# CHLRE_16g685450v5 (AAA+ ATPase domain-containing protein), Chlamydomonas reinhardtii

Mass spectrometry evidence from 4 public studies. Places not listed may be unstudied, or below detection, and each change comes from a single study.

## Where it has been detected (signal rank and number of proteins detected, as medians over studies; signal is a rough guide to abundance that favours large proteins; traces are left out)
• cultured cells: #2400 of 8300 (2 studies, 1400 to 3400)

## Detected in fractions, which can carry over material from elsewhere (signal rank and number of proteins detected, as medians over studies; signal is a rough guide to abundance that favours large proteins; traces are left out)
• cultured cells, cilia: #16 of 820 (1 study)
• cilia: #120 of 1100 (1 study)